## hslV ATP-dependent protease subunit HslV, Staphylococcus aureus [Q2FZ29]

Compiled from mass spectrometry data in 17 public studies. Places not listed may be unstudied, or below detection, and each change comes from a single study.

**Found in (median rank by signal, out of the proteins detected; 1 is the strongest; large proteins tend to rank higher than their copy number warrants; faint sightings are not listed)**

  cultured cells | no. 550 of 1500 (16 studies, middle half 440 to 700)

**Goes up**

  16 h vs 3 h of growth [cells of Staphylococcus aureus USA300 LAC grown in TSB]: 1.6× (n=4)
  6 h vs 3 h of growth [secreted proteins from Staphylococcus aureus USA300 LAC cultures grown in TSB]: 1.8× (n=4)
  cefazolin (16 µg/mL) vs untreated [Staphylococcus aureus USA300 JE2 cultures in BHI broth]: 1.7× (n=3)
  growth on bovine serum vs growth on BHI [Staphylococcus aureus JE2 (MRSA) cultures grown on agar]: 1.9× (n=5)

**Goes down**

  growth in milk vs growth on bovine serum [Staphylococcus aureus JE2 (MRSA) cultures grown on agar]: 2.5× (n=5)

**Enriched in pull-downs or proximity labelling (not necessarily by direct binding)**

  10 uM ML293 probe vs DMSO [probe-labelled lysate of Staphylococcus aureus NCTC 8325 cells, enriched on avidin beads]: 47× (n=4)
  1 uM ML293 probe vs DMSO [probe-labelled lysate of Staphylococcus aureus NCTC 8325 cells, enriched on avidin beads]: 35× (n=4)